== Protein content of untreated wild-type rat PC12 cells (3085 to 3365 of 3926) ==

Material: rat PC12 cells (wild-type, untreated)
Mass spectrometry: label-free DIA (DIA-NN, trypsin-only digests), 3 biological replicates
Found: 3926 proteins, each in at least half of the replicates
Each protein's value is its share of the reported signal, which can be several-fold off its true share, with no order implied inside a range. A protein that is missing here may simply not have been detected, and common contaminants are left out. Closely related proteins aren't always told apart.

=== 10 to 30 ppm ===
A0ABK0L8U3 (PABS domain-containing protein)
A0ABK0LD21 (Prothymosin alpha)
Aar2 (Protein AAR2 homolog)
Acad9 (Complex I assembly factor ACAD9, mitochondrial)
Acadm (Medium-chain specific acyl-CoA dehydrogenase, mitochondrial)
Acap3 (Arf-GAP with coiled-coil, ANK repeat and PH domain-containing protein)
Acin1 (Apoptotic chromatin condensation inducer 1)
Acot2 (Acyl-coenzyme A thioesterase 2, mitochondrial)
Acsf2 (Medium-chain acyl-CoA ligase ACSF2, mitochondrial)
Akt2 (non-specific serine/threonine protein kinase)
Amph (Amphiphysin)
Arhgef28 (Rho guanine nucleotide exchange factor 28)
Arhgef37 (Rho guanine nucleotide exchange factor 37)
Ascc2 (Activating signal cointegrator 1 complex subunit 2)
Atf7ip (Activating transcription factor 7 interacting protein)
Auh (Methylglutaconyl-CoA hydratase, mitochondrial)
Bbs1 (Bardet-Biedl syndrome 1)
Bcas2 (Pre-mRNA-splicing factor SPF27)
Becn1 (Beclin-1)
Bloc1s5 (Biogenesis of lysosome-related organelles complex 1 subunit 5)
Bod1l1 (Biorientation of chromosomes in cell division 1-like 1)
Bphl (Biphenyl hydrolase like)
Brd4 (Bromodomain containing 4)
C10h17orf75 (Similar to human chromosome 17 open reading frame 75)
C5h1orf50 (Similar to human chromosome 1 open reading frame 50)
C9h6orf226 (Smilar to human chromosome 6 open reading frame 226)
Cacul1 (CDK2-associated and cullin domain-containing protein 1)
Calm2 (Calmodulin 1)
Canx (Calnexin)
Casp9 (Caspase-9)
Cblb (E3 ubiquitin-protein ligase CBL-B)
Cc2d1a (Coiled-coil and C2 domain-containing protein 1A)
Ccar1 (Cell division cycle and apoptosis regulator protein 1)
Cdc5l (Cell division cycle 5-like protein)
Cdca3 (Cell division cycle-associated protein 3)
Cdk5rap3 (CDK5 regulatory subunit-associated protein 3)
Ceacam1 (Cell adhesion molecule CEACAM1)
Chmp7 (Charged multivesicular body protein 7)
Clasp2 (Cytoplasmic linker associated protein 2)
Cmss1 (Protein CMSS1)
Cog5 (Conserved oligomeric Golgi complex subunit 5)
Commd5 (COMM domain-containing protein 5)
Coq3 (Ubiquinone biosynthesis O-methyltransferase, mitochondrial)
Cpne3 (Copine 3)
Crot (Peroxisomal carnitine O-octanoyltransferase)
Csdc2 (Cold shock domain-containing protein C2)
Ctr9 (RNA polymerase-associated protein CTR9 homolog)
Cutc (Copper homeostasis protein cutC homolog)
Cyfip2 (Cytoplasmic FMR1-interacting protein)
Dcun1d2 (Defective in cullin neddylation 1 domain containing 2)
Ddx19b (RNA helicase)
Ddx47 (RNA helicase)
Dhps (Deoxyhypusine synthase)
Dhrs1 (Dehydrogenase/reductase 1)
Dhx30 (ATP-dependent RNA helicase DHX30)
Dhx40 (Probable ATP-dependent RNA helicase DHX40)
Dip2b (Disco-interacting protein 2 homolog B)
Dmtn (Dematin actin binding protein)
Dock5 (Dedicator of cytokinesis 5)
Dpf2 (Double PHD fingers 2)
Dph5 (diphthine methyl ester synthase)
Dpp8 (dipeptidyl-peptidase IV)
Dsn1 (DSN1 component of MIS12 kinetochore complex)
Dtd1 (D-aminoacyl-tRNA deacylase)
Echs1 (Enoyl-CoA hydratase, mitochondrial)
Efemp1 (EGF-containing fibulin-like extracellular matrix protein 1)
Eloc (Elongin-C)
Endod1 (Endonuclease domain containing 1)
Eogt (EGF domain-specific O-linked N-acetylglucosamine transferase)
Exoc6b (Exocyst complex component)
Exoc7 (Exocyst complex component 7)
Eya3 (Eyes absent homolog)
F8a1 (40-kDa huntingtin-associated protein)
Fancd2 (Fanconi anemia group D2 protein homolog)
Fanci (FA complementation group I)
Fermt2 (FERM domain containing kindlin 2)
Fn3k (protein-ribulosamine 3-kinase)
Fnbp1l (Formin-binding protein 1-like)
Fsd1l (Fibronectin type III and SPRY domain containing 1-like)
Gatad2b (GATA zinc finger domain containing 2B)
Gdpgp1 (GDP-D-glucose phosphorylase 1)
Gfer (FAD-linked sulfhydryl oxidase ALR)
Ggh (Gamma-glutamyl hydrolase)
Glul (Glutamine synthetase)
Gnb5 (Guanine nucleotide-binding protein subunit beta-5)
Grsf1 (G-rich sequence factor 1)
Gstm3 (Glutathione S-transferase)
Gstm4 (Glutathione S-transferase Mu 4)
Gstt1 (Glutathione S-transferase theta-1)
Gstz1 (Maleylacetoacetate isomerase)
Gtf2e2 (General transcription factor IIE subunit 2)
H6pd (GDH/6PGL endoplasmic bifunctional protein)
Hax1 (HCLS1-associated protein X-1)
Hdac3 (Histone deacetylase 3)
Heatr6 (HEAT repeat-containing protein 6)
Helb (DNA helicase B)
Herc1 (HECT and RLD domain containing E3 ubiquitin protein ligase family member 1)
Hexim2 (HEXIM P-TEFb complex subunit 2)
Hlcs (Holocarboxylase synthetase)
Hltf (Helicase-like transcription factor)
Hmgn1 (High mobility group nucleosome binding domain 1)
Hook1 (Hook microtubule-tethering protein 1)
Hoxc8 (Homeobox C8)
Hpca (Neuron-specific calcium-binding protein hippocalcin)
Idi1 (Isopentenyl-diphosphate Delta-isomerase 1)
Ifi30 (Gamma-interferon-inducible lysosomal thiol reductase)
Igf2r (Insulin-like growth factor 2 receptor)
Il18 (Interleukin-18)
Irf6 (Interferon regulatory factor 6)
Isoc2a (Isochorismatase domain containing 2A)
Katnal1 (Katanin p60 ATPase-containing subunit A-like 1)
Kifap3 (Kinesin-associated protein 3)
Kifbp (KIF-binding protein)
Klhdc10 (Kelch domain-containing protein 10)
Lamtor1 (Ragulator complex protein LAMTOR1)
Lsm14a (LSM14A mRNA processing body assembly factor)
Lyar (Cell growth-regulating nucleolar protein)
Madd (MAP kinase-activating death domain protein)
Maf1 (Repressor of RNA polymerase III transcription MAF1 homolog)
Mapk8 (Mitogen-activated protein kinase 8)
Mdn1 (Midasin)
Med20 (Mediator of RNA polymerase II transcription subunit 20)
Mef2d (Myocyte-specific enhancer factor 2D)
Mest (Mesoderm-specific transcript homolog protein)
Metap2 (Methionine aminopeptidase 2)
Mettl16 (U6 small nuclear RNA (adenine-(43)-N(6))-methyltransferase)
Mettl3 (mRNA m(6)A methyltransferase)
Mink1 (non-specific serine/threonine protein kinase)
Mlkl (Mixed lineage kinase domain-like protein)
Mmp14 (Matrix metalloproteinase-14)
Mnd1 (Meiotic nuclear division protein 1 homolog)
Mocs3 (Adenylyltransferase and sulfurtransferase MOCS3)
Mpped2 (Metallophosphoesterase MPPED2)
Mrpl39 (Mitochondrial ribosomal protein L39)
Mrps21 (Mitochondrial ribosomal protein S21)
Msi2 (Musashi RNA-binding protein 2)
Nadsyn1 (Glutamine-dependent NAD(+) synthetase)
Naf1 (H/ACA ribonucleoprotein complex non-core subunit NAF1)
Naglu (Alpha-N-acetylglucosaminidase)
Naprt (Nicotinate phosphoribosyltransferase)
Ncapg (Non-SMC condensin I complex, subunit G)
Nckap1 (Nck-associated protein 1)
Ncstn (Nicastrin)
Ndel1 (Nuclear distribution protein nudE-like 1)
Ndufaf7 (Protein arginine methyltransferase NDUFAF7, mitochondrial)
Nedd1 (Protein NEDD1)
Nefl (Neurofilament light polypeptide)
Neo1 (Neogenin)
Nfasc (Neurofascin)
Nop2 (Nucleolar protein 1)
Npl (N-acetylneuraminate lyase)
Ocrl (Inositol polyphosphate 5-phosphatase OCRL)
Pacsin3 (Protein kinase C and casein kinase substrate in neurons 3)
Paox (Polyamine oxidase)
Parp12 (Protein mono-ADP-ribosyltransferase PARP12)
Parp4 (Poly [ADP-ribose] polymerase)
Patl1 (Protein PAT1 homolog 1)
Pcyox1 (Prenylcysteine oxidase 1)
Pdhx (Dihydrolipoamide acetyltransferase component of pyruvate dehydrogenase complex)
Pdp2 ([Pyruvate dehydrogenase [acetyl-transferring]]-phosphatase 2, mitochondrial)
Pdpr (Pyruvate dehydrogenase phosphatase regulatory subunit, mitochondrial)
Pds5a (Sister chromatid cohesion protein PDS5 homolog A)
Pds5b (Sister chromatid cohesion protein PDS5 homolog B)
Peg3 (Paternally-expressed gene 3 protein)
Pfkfb2 (6-phosphofructo-2-kinase/fructose-2,6-bisphosphatase 2)
Pgrmc1 (Membrane-associated progesterone receptor component 1)
Phkb (Phosphorylase b kinase regulatory subunit)
Pias2 (E3 SUMO-protein ligase PIAS2)
Pitpnm1 (Membrane-associated phosphatidylinositol transfer protein 1)
Pkp4 (Plakophilin 4)
Plekha2 (Pleckstrin homology domain containing A2)
Plod1 (Procollagen-lysine,2-oxoglutarate 5-dioxygenase 1)
Plxnb2 (Plexin-B2)
Pnkp (Polynucleotide kinase 3'-phosphatase)
Poldip2 (DNA polymerase delta interacting protein 2)
Polr1d (DNA-directed RNA polymerases I and III subunit RPAC2)
Polr2g (DNA-directed RNA polymerase II subunit RPB7)
Polr2j (RNA polymerase II subunit J)
Polr3a (DNA-directed RNA polymerase subunit)
Polr3d (RNA polymerase III subunit D)
Ppfibp2 (PPFIA binding protein 2)
Ppie (Peptidyl-prolyl cis-trans isomerase E)
Ppp1r13l (Protein phosphatase 1, regulatory subunit 13 like)
Ppp1r9a (Neurabin-1)
Ppp2r5c (Serine/threonine-protein phosphatase 2A 56 kDa regulatory subunit)
Ppp3r1 (Calcineurin subunit B type 1)
Praf2 (PRA1 family protein)
Prpf39 (Pre-mRNA processing factor 39)
Prr36 (Proline rich 36)
Psmc3ip (Homologous-pairing protein 2 homolog)
Psmd10 (26S proteasome non-ATPase regulatory subunit 10)
R3hcc1 (R3H domain and coiled-coil containing 1)
Rab18 (Ras-related protein Rab-18)
Rab34 (Ras-related protein Rab-34)
Rab5a (small monomeric GTPase)
Rad21 (RAD21 cohesin complex component)
Raf1 (RAF proto-oncogene serine/threonine-protein kinase)
Ralgapb (Ral GTPase-activating protein subunit beta)
Ranbp9 (RAN binding protein 9)
Rbks (Ribokinase)
Rcn2 (Reticulocalbin-2)
Rig1 (RNA helicase)
Riok2 (non-specific serine/threonine protein kinase)
Ripk1 (Receptor-interacting serine/threonine-protein kinase 1)
Rnf123 (E3 ubiquitin-protein ligase RNF123)
Rnf214 (Ring finger protein 214)
Rprd2 (Regulation of nuclear pre-mRNA domain containing 2)
Rps6ka1 (Ribosomal protein S6 kinase alpha-1)
Rps6ka4 (Ribosomal protein S6 kinase)
Rras (Ras-related protein R-Ras)
Rtn1 (Reticulon-1)
Sat2 (Spermidine/spermine N1-acetyltransferase family member 2)
Scrn2 (Secernin-2)
Scrn3 (Secernin 3)
Sdhb (Succinate dehydrogenase [ubiquinone] iron-sulfur subunit, mitochondrial)
Sdsl (Serine dehydratase-like)
Selenom (Selenoprotein M)
Serpinb1a (Leukocyte elastase inhibitor A)
Sh3bgrl2 (SH3 domain-binding glutamic acid-rich-like protein)
Sik3 (Serine/threonine-protein kinase SIK3)
Sirt1 (NAD-dependent protein deacetylase sirtuin-1)
Slc2a3 (Solute carrier family 2, facilitated glucose transporter member 3)
Slirp (SRA stem-loop-interacting RNA-binding protein, mitochondrial)
Sltm (SAFB-like transcription modulator)
Smg1 (Serine/threonine-protein kinase SMG1)
Smug1 (Single-strand selective monofunctional uracil-DNA glycosylase)
Smyd2 (N-lysine methyltransferase SMYD2)
Sntb2 (Beta-2-syntrophin)
Snx30 (Sorting nexin-30)
Snx9 (Sorting nexin 9)
Sphk2 (sphingosine kinase)
Srpk1 (SRSF protein kinase 1)
Srr (Serine racemase)
Surf2 (Surfeit 2)
Sympk (Symplekin scaffold protein)
Syt1 (Synaptotagmin-1)
Tacc1 (Transforming, acidic coiled-coil containing protein 1)
Tango2 (Transport and golgi organization 2 homolog)
Tbc1d23 (TBC1 domain family member 23)
Tbl1xr1 (F-box-like/WD repeat-containing protein TBL1XR1)
Tcf25 (Transcription factor 25)
Ten1 (TEN1 subunit of CST complex)
Tes (Testin)
Timeless (Protein timeless homolog)
Timm9 (Mitochondrial import inner membrane translocase subunit Tim9)
Tjap1 (Tight junction associated protein 1)
Tmod2 (Tropomodulin-2)
Tnrc6b (Trinucleotide repeat containing adaptor 6B)
Tor1aip1 (Torsin-1A-interacting protein 1)
Tradd (Tumor necrosis factor receptor type 1-associated DEATH domain protein)
Trim44 (Tripartite motif-containing protein 44)
Trim47 (E3 ubiquitin-protein ligase TRIM47)
Trip13 (Pachytene checkpoint protein 2 homolog)
Trmt2a (tRNA (uracil-5-)-methyltransferase homolog A)
Tsc22d4 (TSC22 domain family protein 4)
Tsen54 (tRNA splicing endonuclease subunit 54)
Ttc9 (Tetratricopeptide repeat domain 9)
Tubgcp3 (Tubulin gamma complex component 3)
Txnrd2 (Thioredoxin reductase 2, mitochondrial)
Ube2g1 (Ubiquitin-conjugating enzyme E2 G1)
Ubqln1 (Ubiquilin 1)
Ubr2 (E3 ubiquitin-protein ligase)
Uck1 (Uridine-cytidine kinase)
Ufl1 (E3 UFM1-protein ligase 1)
Usp48 (Ubiquitin carboxyl-terminal hydrolase 48)
Vipas39 (Spermatogenesis-defective protein 39 homolog)
Vti1a (Vesicle transport through interaction with t-SNAREs 1A)
Washc3 (WASH complex subunit 3)
Wdr26 (WD repeat-containing protein 26)
Wdr6 (tRNA (34-2'-O)-methyltransferase regulator WDR6)
Wdr62 (WD repeat domain 62)
Wdr7 (WD repeat-containing protein 7)
Wdtc1 (WD and tetratricopeptide repeats protein 1)
Xrn1 (5'-3' exoribonuclease 1)
Xylb (Xylulose kinase)
Yy1 (Transcription factor YY2)
Zc3h7b (Zinc finger CCCH-type containing 7B)
Zc3hc1 (Zc3hc1 protein)
Zer1 (Protein zer-1 homolog)
Zfpm1 (Zinc finger protein ZFPM1)
Zyg11b (Zyg-11 family member B, cell cycle regulator)